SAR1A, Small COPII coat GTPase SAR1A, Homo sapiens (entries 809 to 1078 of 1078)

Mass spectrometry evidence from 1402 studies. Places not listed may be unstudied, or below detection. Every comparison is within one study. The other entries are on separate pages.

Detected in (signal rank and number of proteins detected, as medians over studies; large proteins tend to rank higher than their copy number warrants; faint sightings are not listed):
HaCaT cells (Homo sapiens with Human alphaherpesvirus 1)	#3400 of 5800 (1 study)
mesangial cells	#3900 of 6800 (1 study)
LNCaP AI cells	#4100 of 6700 (1 study)
fibroblasts (Homo sapiens with Human betaherpesvirus 5)	#4400 of 6900 (1 study)
osteoblasts	#4600 of 7100 (1 study)

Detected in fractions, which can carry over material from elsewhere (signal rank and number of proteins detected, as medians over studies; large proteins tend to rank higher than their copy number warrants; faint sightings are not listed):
SHEP21N cells, membranes	#64 of 3200 (1 study)
P493-6 cells, membranes	#110 of 2700 (1 study)
BJ fibroblasts, protein aggregates	#100 of 1500 (1 study)
breast adipose tissue, extracellular vesicles	#190 of 2300 (1 study)
engineered vascular tissue, soluble extract	#360 of 8100 (1 study)
PC-3 cells, extracellular vesicles	#260 of 3600 (1 study)
16HBE14o- cells, microvesicles	#280 of 3800 (1 study)
HEK293F cells, cytoplasm	#350 of 5700 (1 study)
IMR-90 cells, soluble fraction	#400 of 7100 (1 study)
MOLM-13 cells, mitochondria	#240 of 2100 (1 study)
HEK293F cells, cytosol	#310 of 2900 (1 study)
fetal cortex cerebroids, insoluble extracellular matrix fraction	#300 of 2500 (1 study)
MM.1S cells, cell surface	#330 of 2900 (1 study)
blood plasma, extracellular vesicles	#250 of 1500 (3 studies, 220 to 360)
fibroblasts, cytosol	#520 of 6100 (1 study)
engineered vascular tissue, ECM-enriched extract (guanidine)	#590 of 7800 (1 study)
fibroblasts, cytosol (Homo sapiens with Murine respirovirus)	#530 of 5900 (1 study)
LNCaP cells, extracellular vesicles	#430 of 3800 (1 study)
rhabdomyosarcoma cells, membranes	#470 of 4500 (1 study)
dermal fibroblasts, extracellular matrix	#270 of 1400 (1 study)
BLaER1 cells, chromatin	#500 of 4800 (1 study)
BEAS-2B cells, cytoplasm	#450 of 3800 (1 study)
16HBE14o- cells, microvesicles (Homo sapiens with Mycobacteroides abscessus)	#500 of 4500 (1 study)
virions (Human betaherpesvirus 5 with Homo sapiens)	#360 of 2300 (2 studies, 280 to 430)
RPE1 cells, DNA-protein cross-links	#370 of 2200 (1 study)
virions (Zaire ebolavirus with Homo sapiens)	#460 of 3300 (1 study)
Ewing sarcoma xenograft tumors, plasma membrane (Homo sapiens with Mus musculus)	#350 of 1800 (1 study)
MRC-5 cells, membranes	#430 of 2800 (1 study)
platelets, extracellular vesicles	#240 of 810 (1 study)
fetal cortex cerebroids, cellular CHAPS-soluble fraction	#430 of 2700 (1 study)
Caco-2 cells, membranes	#430 of 2600 (1 study)
blood plasma, depleted of abundant proteins	#520 of 3500 (2 studies, 450 to 590)
NGP cells, plasma membrane	#650 of 5500 (1 study)
K562 cells, lysosomal insoluble fraction	#550 of 3600 (1 study)
kidney organoids, cellular fraction	#600 of 4100 (1 study)
HEK293T cells, lysosomes	#480 of 2600 (1 study)
foreskin fibroblasts, cytoplasm	#730 of 5900 (1 study)
brain, extracellular matrix	#330 of 1200 (1 study)
myoblasts, membranes	#530 of 3000 (1 study)
fibroblasts, organelles (Homo sapiens with Murine respirovirus)	#810 of 6700 (1 study)
fetal cortex cerebroids, soluble ECM fraction	#530 of 2800 (1 study)
IMR-90 cells, insoluble fraction	#860 of 7300 (1 study)
umbilical vein endothelial cells, mitochondria (Homo sapiens with Acinetobacter baumannii)	#510 of 2600 (1 study)
C91/PL cells, virions (Homo sapiens with Human T-lymphotropic virus 1)	#470 of 2100 (1 study)
vascular smooth muscle cells, extracellular vesicles	#640 of 3900 (1 study)
brain white matter, myelin	#700 of 4600 (1 study)
spinal cord, synaptoneurosomes	#780 of 5500 (1 study)
primary NK cells, extracellular vesicles	#440 of 1700 (1 study)
SH-SY5Y cells, extracellular neuromelanin-like granules	#460 of 1900 (1 study)
HIPEC cells, extracellular vesicles	#510 of 2200 (1 study)
U2OS cells, mitochondria-enriched membranes	#680 of 3900 (1 study)
Caco-2 cells, culture medium	#490 of 2000 (1 study)
HIPEC cells, extracellular vesicles (Homo sapiens with Human betaherpesvirus 5)	#530 of 2300 (1 study)
fibroblasts, organelles	#910 of 6700 (1 study)
HT-1197 cells, amyloid fraction	#440 of 1500 (1 study)
THP-1 macrophages, lipid droplets	#460 of 1600 (1 study)
cerebral cortex, microvessels	#900 of 6100 (1 study)
HEK293 cells, cytosol	#690 of 3500 (1 study)
PC-3 cells, membranes	#810 of 4600 (1 study)
iPSC-derived cortical neurons, insoluble fraction	#690 of 3200 (1 study)
fibroblasts, mitochondria-enriched membranes	#680 of 3100 (1 study)
lung, soluble fraction	#600 of 2300 (1 study)
SU-DHL-5 cells, chromatin	#730 of 3400 (1 study)
A549 cells, late endosomes (Homo sapiens with Influenza A virus)	#1100 of 7200 (1 study)
appendix, lysosome-enriched fraction	#590 of 2100 (1 study)
N/TERT keratinocytes, cell surface	#680 of 2800 (1 study)
AMO-1 cells, cell surface	#760 of 3400 (1 study)
KE-37 cells, centrosomes	#740 of 3000 (1 study)
liver, microsomes	#840 of 3800 (1 study)
MIA PaCa-2 cells, membranes	#660 of 2300 (1 study)
kidney organoids, extracellular matrix	#830 of 3500 (1 study)
L363 cells, cell surface	#770 of 3000 (1 study)
naive pluripotent stem cells, chromatin	#1100 of 5600 (1 study)
MDA-MB-231 cells, cytosol	#940 of 4200 (1 study)
brain microvascular endothelial cells, extracellular vesicles	#790 of 2900 (1 study)
neuroblastoma xenograft, plasma membrane	#990 of 4400 (1 study)
MDA-MB-231 cells, nucleus	#1000 of 4600 (1 study)
HEK293T cells, REEP5-positive ER membrane vesicles	#910 of 3700 (1 study)
U2OS cells, mitochondrial membranes	#930 of 3600 (1 study)
PNT2 cells, membranes	#880 of 3000 (1 study)
angular gyrus, Sarkosyl-soluble fraction	#1000 of 4000 (1 study)
A549 cells, early endosomes (Homo sapiens with Influenza A virus)	#1400 of 7400 (1 study)
liver, low-speed pellet	#1000 of 3600 (1 study)
induced pluripotent stem cells, mitochondria-enriched membranes	#990 of 3300 (1 study)
NB-EBC1 cells, plasma membrane	#1200 of 5000 (1 study)
HEK293 cells, soluble fraction	#1200 of 4300 (1 study)
glioblastoma cells, mitochondria-associated membranes	#1600 of 7500 (1 study)
cerebral cortex, synaptoneurosomes	#1400 of 5400 (1 study)
HEK293F cells, nucleus	#1400 of 5100 (1 study)
SH-SY5Y cells, plasma membrane	#1300 of 4600 (1 study)
HEK293 cells, mitochondria	#1600 of 7000 (2 studies, 1500 to 1800)
K562 cells, NP-40-soluble fraction	#1600 of 5400 (1 study)
fibroblasts, nucleus (Homo sapiens with Murine respirovirus)	#1800 of 6600 (1 study)
fibroblasts, nucleus	#1900 of 6600 (1 study)

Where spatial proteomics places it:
cytoplasm	MRC-5 cells, fibroblasts, HCT116 cells
cytosol	HFFF2 cells, SGBS adipocytes, SGBS preadipocytes

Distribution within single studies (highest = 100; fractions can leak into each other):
HBMEC/ciB cells crude membranes 100, hCMEC/D3 cells crude membranes 60, HBMEC/ciB cells plasma membrane 52, hCMEC/D3 cells plasma membrane 35
HCC2157 cells 100, SUM185PE cells 84, BT-549 cells 66, MDA-MB-468 cells 62, down to HCC1599 cells 51
MM6 cells 100, MM1 cells 91, PL-21 cells 79, Kasumi-1 cells 78, down to KG-1a cells 32
RPMI-7951 cells 100, SK-MEL-3 cells 68, SH-4 cells 61, G-361 cells 56, down to A375 cells 42
COR-L24 cells 100, KYSE-270 cells 50, TT cells 48, SU.86.86 cells 30
foreskin fibroblasts 100, embryonic stem cells 57, 2102Ep cells 45
adipocytes 100, white adipose tissue 57, stromal vascular fraction 13
RPE1 cells 100, U2OS cells 73, HEK293T cells 47, HCT116 cells 37
HuH-1 cells 100, PLC/PRF/5 cells 96, HuH-6 cells 94, SNU-387 cells 84, down to Hep3B cells 48
SW1990 cells 100, Panc 10.05 cells 60, PANC-1 cells 53, HPAC cells 30, down to AsPC-1 cells 18
HuH-1 cells 100, PLC/PRF/5 cells 95, Huh-6 cells 94, SNU-387 cells 83, down to Hep3B cells 48
astrocytes 100, GIN31 cells 85, GIN28 cells 70, GIN8 cells 33
OVSAHO cells 100, CaOV3 cells 99, NIH:OVCAR-3 cells 88, SK-OV-3 cells 76, down to JHOC-5 cells 44
fractions of neural stem cells: cytosol 100, whole 91, nucleus 23
fractions of HEK293T cells: REEP5-positive ER membrane vesicles 100, microsomes 41, whole 22

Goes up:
PeS-9 (4 µM, 48 h) vs DMSO vehicle — human 22Rv1 prostate cancer cells — 3.3x (n=3)
osteogenic induction for 14 days vs growth medium (day 0), mock control cells — human ASC/TERT1 adipose-derived mesenchymal stem cells carrying an empty vector — 4.4x (n=3)
osteogenic induction for 14 days vs growth medium (day 0), control shRNA cells — human ASC/TERT1 adipose-derived mesenchymal stem cells carrying a control shRNA vector — 3x (n=3)
EBV infection (4 days) vs uninfected — primary B cells isolated from human peripheral blood and cultured — 1.4x (n=3)
TNT10 nanotube surface vs untreated titanium scaffold — human bone marrow mesenchymal stem cells (hBMSCs) cultured on porous Ti-6Al-4V scaffolds for 24 h — 1.7x (n=3)
24 h after BCR stimulation vs before stimulation — primary chronic lymphocytic leukemia B cells from peripheral blood of patients, cultured ex vivo — 1.7x (n=6)
Torin plus ATR inhibitor vs Torin alone — cultured human cells (FamC set) — 1.6x (n=4)
Torin plus ATR inhibitor vs Torin alone — cultured human cells (FamB set) — 1.4x (n=4)
STM METTL3 inhibitor vs DMSO — cultured human cells — 1.4x (n=4)
rosiglitazone vs solvent control — adipocytes differentiated in culture from stromal vascular fraction cells of human subcutaneous adipose tissue — 1.7x (n=7)
IFNα2a vs untreated, in USP18 knockout — human HAP1 cells — 1.5x (n=3)
CSC-enriched spheroids in serum-free 3D culture vs adherent parental cells in serum-containing medium — human HCT116 colorectal cancer cells — 2.4x (n=3)
heat shock vs control — crude chromatin fraction of human HEK293 cells — 3.7x (n=3)
Httex1 72Q-GFP vs GFP alone — urea-soluble insoluble fraction of human HEK293 cells transfected with huntingtin exon 1 constructs — 3.4x (n=3)
MG132 vs DMSO in complete medium — human HEK293T cells — 1.6x (n=4)
MG132 vs DMSO in cysteine-free medium — human HEK293T cells — 2.6x (n=4)
MLN4924 vs DMSO in cysteine-free medium — human HEK293T cells — 1.6x (n=4)
LYSET knockout vs wild type — lysosomes purified from human HEK293T cells — 2.2x (n=3)
day 12 of hepatogenic differentiation vs day 0 undifferentiated — human induced pluripotent stem cells undergoing hepatogenic differentiation — 1.8x (n=4)
day 12 of HC3X differentiation vs day 0 undifferentiated — human induced pluripotent stem cells undergoing hepatogenic differentiation — 2.1x (n=4)
day 20 of HC3X differentiation vs day 0 undifferentiated — human induced pluripotent stem cells undergoing hepatogenic differentiation — 2x (n=4)
HCMV infection (48 h) vs mock, in ZAP knockout cells — human HFF-1 foreskin fibroblasts — 1.5x (n=4)
induced hepatocytes vs iPSCs, both control — induced hepatocytes differentiated from human iPSCs in culture vs human induced pluripotent stem cells — 2.6x (n=5)
ATG12 knockout vs wild type — day-12 induced neurons derived from human H9 embryonic stem cells — 1.4x (n=4)
ATG12 knockout vs wild type — human H9 embryonic stem cell-derived induced neurons at day 20 of differentiation — 1.3x (n=4)
Crohn's disease vs healthy control — intestinal biopsies (ileum or colon) from newly diagnosed, treatment-naive patients and healthy controls — 1.8x (n=67)
JC polyomavirus infection (day 14) vs mock infection — small extracellular vesicles from the supernatant of human iPSC-derived astrocytes — 1.7x (n=4)
JC polyomavirus infection (day 21) vs mock infection — small extracellular vesicles from the supernatant of human iPSC-derived astrocytes — 1.7x (n=4)
JC polyomavirus infection (day 28) vs mock infection — small extracellular vesicles from the supernatant of human iPSC-derived astrocytes — 1.8x (n=4)
day 60 vs day 5 of maturation, cTnC D65A mutant — human iPSC-derived cardiomyocytes — 1.9x (n=3)
iPSC-derived endothelial cells (day 21) vs undifferentiated iPSCs — human iPSC-derived endothelial cells vs human induced pluripotent stem cells — 1.8x (n=3)
day 1 vs day 0 of doxycycline-induced NGN3 differentiation — human NGN3-inducible iPSC-derived neurons (NGN3m line) differentiated in culture — 2.8x (n=3)
day 3 vs day 0 of doxycycline-induced NGN3 differentiation — human NGN3-inducible iPSC-derived neurons (NGN3m line) differentiated in culture — 1.9x (n=3)
day 11 of differentiation vs day 0 iPSCs — human Ff-I01 iPSCs differentiated into hepatocyte-like cells in 2D culture — 1.5x (n=3)
day 13 of differentiation vs day 0 iPSCs — human Ff-I01 iPSCs differentiated into hepatocyte-like cells in 2D culture — 2.2x (n=3)
day 17 of differentiation vs day 0 iPSCs — human Ff-I01 iPSCs differentiated into hepatocyte-like cells in 2D culture — 2.5x (n=2)
day 21 of differentiation vs day 0 iPSCs — human Ff-I01 iPSCs differentiated into hepatocyte-like cells in 2D culture — 3.1x (n=3)
ATP6V1E1 knockdown vs non-targeting control — lysosomes isolated by Lyso-IP from human K562 CRISPRi cells (total lysosomal extract) — 2.5x (n=3)
CL1-5 cell line vs CL1-0 cell line — membrane proteins from human lung adenocarcinoma cell lines — 1.8x (n=3)
TGF-β1 (10 days) vs untreated — human MCF10A cells — 1.6x (n=2)
palbociclib (7 days) vs DMSO, in serum-containing medium — human MDA-MB-231 breast cancer cells — 1.3x (n=2)
formalin-fixed paraffin-embedded vs fresh frozen preservation — WHO grade I meningioma tumour tissue from patients — 1.5x (n=8)
100 nM crenolanib vs DMSO control — extracellular vesicles secreted by human MOLM-14 acute myeloid leukemia cells — 1.8x (n=3)
10 nM crenolanib plus 50 nM HPI-1 vs DMSO control — extracellular vesicles secreted by human MOLM-14 acute myeloid leukemia cells — 1.5x (n=3)
doxycycline-induced CDS2 knockout vs DMSO vehicle — human OMM2.5 uveal melanoma cells expressing Cas9 with a doxycycline-inducible CDS2 sgRNA — 1.5x (n=3)
PC3 prostate cancer cells vs benign RWPE-1 cells, both in MEM — human PC3 prostate cancer cells vs human RWPE-1 benign prostate epithelial cells — 2.2x (n=3)
day 8 vs day 0 of neuronal induction, 2D culture — human ReNcell neural stem cells differentiated into neurons — 1.3x (n=2)
day 8 vs day 0 of neuronal induction, 3D culture — human ReNcell neural stem cells differentiated into neurons — 1.3x (n=2)
day 18 vs day 0 of neuronal induction, 3D culture — human ReNcell neural stem cells differentiated into neurons — 1.4x (n=2)
palbociclib alone (enlarged) vs palbociclib plus Torin1 for 6 days — human RPE1 cells arrested in G1 with palbociclib — 1.7x (n=3)
10 µM TBBPS vs DMSO (4 days) — in vitro differentiated human SGBS adipocytes — 1.5x (n=4)
10 µM TBBPS vs DMSO (8 days) — in vitro differentiated human SGBS adipocytes — 2.2x (n=4)
10 µM TCBPS vs DMSO (8 days) — in vitro differentiated human SGBS adipocytes — 1.7x (n=4)
retinoic acid in 3% FBS for 6 days vs undifferentiated — human SH-SY5Y neuroblastoma cells — 1.5x (n=3)
periprosthetic joint infection vs non-infectious arthroplasty failure — sonicate fluid from arthroplasty components removed at revision surgery from people — 1.9x (n=24)
TNF plus cycloheximide (4 h) vs before treatment — culture supernatant of human THP-1 cells — 1.8x (n=4)
TNF plus Smac mimetic plus IDN-6556 (7 h) vs untreated — culture supernatant of human U937 cells — 4.2x (n=4)
1 nM R1881 for 28 h vs DMSO — human VCaP prostate cancer cells after 2 days in hormone-deprived medium — 1.7x (n=3)
reconditioning with whole blood vs decellularized — tissue-engineered human veins — 1.3x (n=15)

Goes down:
dBET6-resistant vs parental — human A1847 ovarian cancer cells — 2x (n=4)
thalidomide-degrader-resistant vs parental — human A1847 ovarian cancer cells — 1.9x (n=4)
PRDX6 knockdown vs control siRNA, both with 4 Gy ionizing radiation — human A549 lung carcinoma cells — 1.5x (n=3)
Torin vs DMSO — cultured human cells (FamC set) — 1.7x (n=4)
Torin vs DMSO — cultured human cells (FamB set) — 1.5x (n=4)
30 days of differentiation vs undifferentiated stem cells — human neocortex-derived neuroepithelial stem cell cultures — 2.1x (n=3)
60 days of differentiation vs undifferentiated stem cells — human neocortex-derived neuroepithelial stem cell cultures — 1.9x (n=3)
90 days of differentiation vs undifferentiated stem cells — human neocortex-derived neuroepithelial stem cell cultures — 1.7x (n=3)
doxycycline-induced EWSR1-ERG knockdown vs untreated — human EW-3 Ewing sarcoma cells with doxycycline-inducible EWSR1-ERG shRNA — 1.7x (n=3)
MRPS27 knockout vs wild type — human HEK293 cells — 1.6x (n=4)
high-dose deoxynivalenol vs DMSO vehicle — differentiated human HepaRG hepatocyte-like cells — quantified only in DMSO control (n=4)
HNF4A DNA-binding domain deletion vs wild type, at day 9 — hepatic progenitor cells (day 9 of differentiation) derived from human embryonic stem cells — 2.2x (n=4)
25 µM mitragynine (24 h) vs DMSO vehicle — human HT-29 colorectal adenocarcinoma cells — 1.7x (n=5)
day 4 vs day 0 of neuronal differentiation — H9 human embryonic stem cells differentiating into induced neurons by NGN2 induction — 1.4x (n=2)
day 6 vs day 0 of neuronal differentiation — H9 human embryonic stem cells differentiating into induced neurons by NGN2 induction — 1.5x (n=2)
day 12 vs day 0 of neuronal differentiation — H9 human embryonic stem cells differentiating into induced neurons by NGN2 induction — 1.5x (n=2)
9 days of differentiation vs undifferentiated iPSCs — human iPSC-derived NGN2-induced glial-free excitatory neurons (igNeurons) differentiated from iPSCs — 1.5x (n=3)
iPSC 201B7 vs parental dermal fibroblasts — human induced pluripotent stem cells 201B7 vs human dermal fibroblasts HDF1388 in culture — 2x (n=3)
day 3 of neuronal differentiation vs undifferentiated iPSCs — human KOLF2.1J iPSCs differentiated into neurons in culture — 2x (n=5)
100 nM CG-428 (2 h) vs DMSO — human KM-12 colorectal cancer cells — 1.5x (n=3)
differentiation day 1 (24 h) vs proliferating myoblasts (day -1) — immortalized human KM155C25 skeletal muscle satellite cells — 1.7x (n=3)
differentiation day 2 (48 h) vs proliferating myoblasts (day -1) — immortalized human KM155C25 skeletal muscle satellite cells — 1.6x (n=3)
differentiation day 3 (72 h) vs proliferating myoblasts (day -1) — immortalized human KM155C25 skeletal muscle satellite cells — 1.9x (n=3)
differentiation day 4 (96 h) vs proliferating myoblasts (day -1) — immortalized human KM155C25 skeletal muscle satellite cells — 2.1x (n=3)
severe alcohol-related hepatitis vs healthy liver — RIPA-soluble protein fraction of human liver tissue — 1.7x (n=11)
differentiation time point 10 vs time point 1 — human iPSC-derived patterned motor neurons — 2.7x (n=2)
pancreatoblastoma vs normal — formalin-fixed paraffin-embedded pancreas tissue from people — 1.7x (n=9)
500 nM brequinar (7 days) vs DMSO — human PaTu-8902 pancreatic cancer cells — 1.4x (n=3)
differentiated vs undifferentiated, wild type — human SH-SY5Y neuroblastoma cells — 1.8x (n=3)
500 nM decitabine vs untreated — human SKOV3-IP1 ovarian cancer cells — 2.7x (n=3)
leiomyosarcoma vs undifferentiated pleomorphic sarcoma — formalin-fixed paraffin-embedded soft tissue sarcoma tumours from patients — 1.5x (n=10)
MVA infection (12 h) vs mock-infected (12 h) — PMA-differentiated human THP-1 macrophages — 1.4x (n=2)
MVA infection with cytosine arabinoside (12 h) vs mock-infected (12 h) — PMA-differentiated human THP-1 macrophages — 1.4x (n=2)

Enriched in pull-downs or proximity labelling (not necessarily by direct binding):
HA-SARS-CoV-2 ORF3 pull-down vs control pull-down — anti-HA pull-downs from human A549 cells expressing HA-tagged viral proteins — 4.4x (n=4)
p62 pull-down vs IgG control, untreated cells — anti-p62 immunoprecipitates from human A549 cells vs IgG control immunoprecipitates from human A549 cells — 5.2x (n=4)
PLIN1-APEX2 labeling vs negative control without H2O2, both with forskolin — neutravidin pull-downs of biotinylated proteins from human adipocytes differentiated in culture from adipose-derived progenitor cells — quantified only in PLIN1 Fsk (n=3)
nanoparticle set A enrichment vs no nanoparticles — human cerebrospinal fluid peptides in the flow-through of mixed-mode anion exchange glycopeptide enrichment — quantified only in Nanoparticle A (n=2)
NDUFA9 pull-down vs mitochondrial-targeted control, empty vector, DMSO — streptavidin pull-downs of mitochondrial fractions from human cultured cells expressing TurboID (BF) fusions — 2.1x (n=3)
x-alk-TA probe with UV vs without UV — neutravidin pull-downs of clicked probe-labeled proteins from human epithelial cancer cells — quantified only in x-alk-TA UV (n=4)
V5-MOSPD2 pull-down vs untagged control pull-down — anti-V5 nanobody pull-downs from Toxoplasma gondii ME49-infected human foreskin fibroblasts — quantified only in V5-MOSPD2 bait (n=2)
TOM20-miniTurbo BioID vs CPT1A-miniTurbo BioID control — streptavidin pull-downs of biotinylated proteins from human HCT116 cells expressing endogenous miniTurbo fusions — 4.5x (n=2)
SLC12A6 pull-down vs GFP-SH control pull-down — Strep-Tactin pull-downs from human HEK293 cells with doxycycline-induced tagged protein expression — 69x (n=2)
APEX2-ULK1 vs APEX2 alone, both with FIP200 siRNA — APEX2 proximity-labelling streptavidin pull-downs from human HEK293 Flp-In T-REx cells — 2.8x (n=3)
hydroxylamine-treated (S-palmitoylated protein enrichment) vs no hydroxylamine control — acyl-biotin exchange streptavidin pull-downs from human HEK293 cells — quantified only in hydroxylamine (n=4)
APEX2-SEC31A vs APEX2 alone, in TECPR2 mutant cells — human 293T cells expressing APEX2 alone or APEX2-tagged ER exit site components — quantified only in MUT SEC31A (n=4)
SFB-FAM134B pull-down vs SFB-empty pull-down, both with non-targeting siRNA — pull-downs of SFB-tagged proteins from human HEK293T cells — quantified only in FAM134B NT (n=3)
AIFM1-HA pull-down vs mock — anti-HA pull-downs from human HEK293T AIFM1 knockout cells — quantified only in AIFM1-HA (n=4)
Flag-p62 pull-down vs empty vector pull-down — anti-Flag pull-downs from human HEK293T cells — 7.2x (n=3)
TOMM22-FLAG pull-down vs empty vector pull-down — anti-FLAG pull-downs from mitochondria of human HEK293T cells — 5x (n=4)
TOMM22-FLAG pull-down vs empty vector pull-down, both after tBu-PhoX crosslinking — anti-FLAG pull-downs from mitochondria of human HEK293T cells — quantified only in TOMM22-FLAG crosslinked (n=5)
IFNAR1-TurboID vs Lyn11-GFP-TurboID, both with IFN-α2 for 60 min — streptavidin pull-downs of biotinylated proteins from human MRC-5/hTERT lung fibroblasts expressing TurboID fusions — quantified only in IFNAR1 60 min (n=3)
BirA*-KRasG12V pull-down vs BirA* alone, cells on plastic dishes — streptavidin pull-downs from a human pancreatic cell line (KP4, Suit-2 or h6c7) expressing BirA* constructs — 3x (n=3)
PP-2 probe (5 µM) vs null probe (20 µM) — biotin-azide Neutravidin pull-downs of photo-crosslinked probe-labelled proteins from human SJSA-1 cells — 3.3x (n=4)
OB-b3 probe vs parent compound OB-b alone — streptavidin-type (NeutrAvidin) enrichment of probe-labelled proteins from human SJSA-1 cells — 2.5x (n=4)
Env BioID vs negative control — BioID proximity-labelled proteins from human T-REx HEK293 cells — 3.3x (n=4)
NS2A BioID vs negative control — BioID proximity-labelled proteins from human T-REx HEK293 cells — 4.4x (n=3)
NS4A BioID vs negative control — BioID proximity-labelled proteins from human T-REx HEK293 cells — 6.1x (n=4)
NS4B BioID vs negative control — BioID proximity-labelled proteins from human T-REx HEK293 cells — 5.4x (n=4)

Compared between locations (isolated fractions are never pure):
embryonal carcinoma cells vs foreskin fibroblasts — Homo sapiens — 2x lower (n=3)
late vs early endosomes, infected without amphotericin B — Homo sapiens A549 cells — 1.5x higher (n=3)
primary adipocytes vs stromal vascular fraction — Homo sapiens — 6.9x higher (n=7)
density fraction 4 (endo-lysosomal-enriched EVs) vs fraction 1 (plasma membrane-enriched EVs) — extracellular vesicles isolated by density gradient from postmortem brain tissue of individuals with Alzheimer's disease — 1.8x higher (n=8)
cancer-associated fibroblasts vs cancer cell lines — Homo sapiens — 1.8x higher (n=3)
nucleus vs cytoplasm in mock-infected cells — Homo sapiens cultured cells — 5.3x lower (n=4)
cultured fibroblasts vs cultured keratinocytes — Homo sapiens — 1.9x higher (n=5)
embryonic stem cells vs foreskin fibroblasts — Homo sapiens — 1.7x lower (n=3)
FOXJ1-positive vs FOXJ1-negative epithelium — laser-microdissected epithelial cells from human fallopian tube lesions and high-grade serous carcinoma — 1.5x lower (n=25)
fibroblasts vs iPSCs — Homo sapiens — 1.7x higher (n=3)
foreskin fibroblasts vs HS980 embryonic stem cells — Homo sapiens — 1.3x higher (n=3)
nuclear vs cytoplasmic fraction, mock-infected — Homo sapiens foreskin fibroblasts — 5.1x lower (n=3)
plasma membrane vs crude membrane in HBMEC/ciB cells — Homo sapiens HBMEC/ciB cells — 2x lower (n=3)
HBMEC/ciB vs hCMEC/D3 plasma membrane — Homo sapiens plasma membrane — 1.5x higher (n=3)
plasma membrane vs crude membrane in hCMEC/D3 cells — Homo sapiens hCMEC/D3 cells — 1.8x lower (n=3)
HCT116 vs HCT15 cells, both with BSA vehicle — Homo sapiens — 1.6x lower (n=6)
nuclear fraction vs cytoplasmic fraction — Homo sapiens HEK293F cells — 4.3x lower (n=4)
microsomes vs cell lysate — human HEK293T cells expressing cleavable epitope-tagged REEP5 — 1.6x higher (n=3)
HT-29 cells vs iPSCs — Homo sapiens — 1.5x lower (n=3)
Huh-7 Lunet hepatoma cells vs HEK293 cells — Homo sapiens — 1.5x higher (n=4)
100,000 g pellet vs 10,000 g pellet — extracellular vesicles from conditioned medium of human Jurkat cells — 2x higher (n=3)
KURAMOCHI vs OVSAHO cells — Homo sapiens — 1.8x lower (n=6)
KURAMOCHI vs NIHOVCAR3 cells — Homo sapiens — 1.6x lower (n=6)
KURAMOCHI vs CAOV3 cells — Homo sapiens — 1.8x lower (n=6)
liver sinusoidal endothelial cells vs hepatocytes — Homo sapiens — 1.8x lower (n=3)
monocytes vs CD8+ T cells — Homo sapiens — 1.6x higher (n=4)
nucleus vs whole cell input — human neural stem cells — 3.7x lower (n=4)
nucleus vs cytosol — human neural stem cells — 3.9x lower (n=4)
hSYN1::dTomato+ neurons vs SOX2::EGFP+ progenitors at day 40 — Homo sapiens — 1.7x lower (n=3)
PC3 vs 22RV1 cells, both vehicle controls in full medium — Homo sapiens — 3.7x higher (n=2)
small extracellular vesicles vs cell lysate — human SW480 colorectal cancer cells — quantified only in SW480 lysate (n=3)
small membrane-bound remnants vs cell lysate — human SW620 colorectal cancer cells — 2.1x lower (n=3)
whole adipose tissue vs stromal vascular fraction — Homo sapiens — 4.1x higher (n=7)

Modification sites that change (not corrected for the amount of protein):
K146 ubiquitylation (GlyGly on lysine) (Q9NR31): atrial fibrillation vs sinus rhythm — left atrial appendage tissue of patients undergoing cardiac valve surgery — 1.5x lower (n=3)
T139 phosphorylation (Q9NR31): vvDD-IL2 vaccinia virus infection vs mock — human PANC-1 pancreatic carcinoma cells — 2.5x lower (n=4)
T139 phosphorylation (Q9NR31): DYRK1B-SFB overexpression (doxycycline, 36 h) vs DYRK1B control line — human RPE1 epithelial cells — 1.9x higher (n=2)
T139 phosphorylation (Q9NR31): differentiated adipocytes (solvent) vs preadipocytes — differentiated human SGBS adipocytes at day 12 vs human SGBS preadipocytes — quantified only in preadipocytes (n=4)